## Rattus norvegicus Guanosine-3',5'-bis(diphosphate) 3'-pyrophosphohydrolase MESH1 (Hddc3)

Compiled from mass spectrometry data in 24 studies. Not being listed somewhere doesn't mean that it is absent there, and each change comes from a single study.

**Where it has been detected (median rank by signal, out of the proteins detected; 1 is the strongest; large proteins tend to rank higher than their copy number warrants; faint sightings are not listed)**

right atrium; #1400 of 5700 (1 study)
left atrium; #1500 of 5600 (1 study)
left ventricle; #1500 of 5400 (1 study)
right ventricle; #1600 of 5300 (1 study)
cerebral cortex; #1800 of 3900 (1 study)
NR8383 cells; #2400 of 6000 (1 study)
heart; #2600 of 5500 (4 studies, 2000 to 2600)
frontal cortex; #2500 of 4800 (1 study)
heart left ventricle; #2200 of 3600 (2 studies, 1800 to 2600)
neurointermediate lobe of pituitary; #3300 of 7300 (2 studies, 2900 to 3600)
cardiomyocytes; #2500 of 4000 (1 study)
testis; #3300 of 5600 (1 study)
kidney; #3800 of 6500 (2 studies, 3400 to 4300)
spinal cord; #4000 of 6700 (2 studies, 3200 to 4800)
hippocampus; #4200 of 6800 (4 studies, 3300 to 5700)
INS-1E cells; #6100 of 10000 (1 study)

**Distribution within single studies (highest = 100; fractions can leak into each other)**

fractions of INS-1E cells: cytoplasm 100, whole 29

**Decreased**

colonic epithelial cells isolated from male Wistar Munich rats | bile acid diet (1% w/w, 10 days) vs control diet | 1.4x (n=5)
neonatal rat ventricular myocytes in culture | Tbx18 transduction vs GFP transduction | 1.7x (n=5)

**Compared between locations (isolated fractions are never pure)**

Rattus norvegicus INS-1E cells | cytoplasm vs total lysate | 2.7x higher (n=3)